**Caenorhabditis elegans ImmunoGlobulin-like Cell adhesion Molecule family (igcm-3) [A7LPD6]**

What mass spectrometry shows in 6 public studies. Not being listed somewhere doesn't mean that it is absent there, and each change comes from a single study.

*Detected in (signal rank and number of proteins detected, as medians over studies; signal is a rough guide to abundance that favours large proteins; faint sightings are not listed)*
- whole organism [no. 2100 of 5300 (1 study)]
- whole animal [no. 3800 of 6000 (1 study)]
- young adult [no. 3700 of 5400 (1 study)]

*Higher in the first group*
- whole Caenorhabditis elegans worms | ufd-3 mutant vs wild type | 3.8-fold (n=3)
- whole adult C. elegans worms | day 5 vs day 1 of adulthood, wild type | 2.6-fold (n=4)
- whole adult C. elegans worms | day 15 vs day 1 of adulthood, wild type | 3.3-fold (n=4)
- whole adult C. elegans worms | daf-2(e1370) vs wild type, both at day 15 of adulthood | 3.3-fold (n=4)
- whole adult Caenorhabditis elegans worms fed E. coli HT115 | adult day 12 vs adult day 2, both control RNAi | 3.5-fold (n=5)

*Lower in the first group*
- whole L1 larvae of Caenorhabditis elegans lin-52(n771) mutants | UV-B (60 mJ/cm2, 6 h) vs mock treatment | 1.8-fold (n=5)
- whole adult Caenorhabditis elegans worms fed E. coli HT115 | tif-1A RNAi vs control RNAi at adult day 12 | 1.7-fold (n=5)
- 1-day-old adult Caenorhabditis elegans wild-type worms | cisplatin (300 ug/ml, 6 h) vs untreated | 1.8-fold (n=4)